A0A6Q8PF18 – Tripartite motif-containing protein 2 in Homo sapiens

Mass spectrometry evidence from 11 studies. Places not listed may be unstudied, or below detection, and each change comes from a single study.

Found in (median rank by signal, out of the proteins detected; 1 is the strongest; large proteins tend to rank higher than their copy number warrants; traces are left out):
• temporal cortex; rank 710 of 5300 (1 study)
• iPSC-derived astrocytes (Homo sapiens with JC polyomavirus); rank 980 of 7600 (1 study)
• bronchoalveolar lavage fluid; rank 1000 of 4600 (1 study)
• T-ALL cells; rank 3500 of 7500 (1 study)
• T24 cells; rank 3100 of 5700 (1 study)
• AML cells; rank 3400 of 5700 (1 study)
• iPSC-derived cardiomyocytes; rank 5000 of 11000 (1 study)
• HCT116 cells; rank 5000 of 8300 (1 study)
• HEK293T cells; rank 5200 of 8100 (1 study)

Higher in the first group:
• differentiated vs undifferentiated, wild type — human SH-SY5Y neuroblastoma cells — 1.8x (n=3)
• FT671 vs DMSO, undifferentiated — human SH-SY5Y neuroblastoma cells — 1.6x (n=3)

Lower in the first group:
• CR-1-31-B (10 nM, 36 h) vs DMSO — human A375 melanoma cells — 2x (n=4)
• heterozygous USP7 knockout vs wild type, differentiated — human SH-SY5Y neuroblastoma cells — 1.5x (n=3)